**Pseudomonas putida gltA Citrate synthase**

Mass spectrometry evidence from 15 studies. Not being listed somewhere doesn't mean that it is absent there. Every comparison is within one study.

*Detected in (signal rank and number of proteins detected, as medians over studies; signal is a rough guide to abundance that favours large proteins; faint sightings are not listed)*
cultured cells; #92 of 2000 (14 studies, middle half 58 to 120)

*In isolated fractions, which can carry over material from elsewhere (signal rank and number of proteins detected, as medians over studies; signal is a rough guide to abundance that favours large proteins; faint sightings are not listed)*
cultured cells, membranes; #180 of 2400 (1 study)

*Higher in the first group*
2-aminoethylphosphonate as sole phosphorus source vs low phosphate [membrane-enriched fraction of cultured Pseudomonas putida BIRD-1 ΔaepXVW mutant cells]: 3x (n=3)
gacA deletion vs parent strain [engineered Pseudomonas putida KT2440 strain 2162 cells]: 1.6x (n=4)
acetate vs glucose as carbon source [Pseudomonas putida KT2440 wild-type strain cultures]: 2.6x (n=3)
glucose with acetate vs glucose alone [Pseudomonas putida KT2440 wild-type strain cultures]: 3x (n=3)
acetate vs glucose as sole carbon source [rhamnolipid-producing Pseudomonas putida JAG1 (KT2440 derivative) cells grown in M9 mineral medium]: 3.8x (n=5)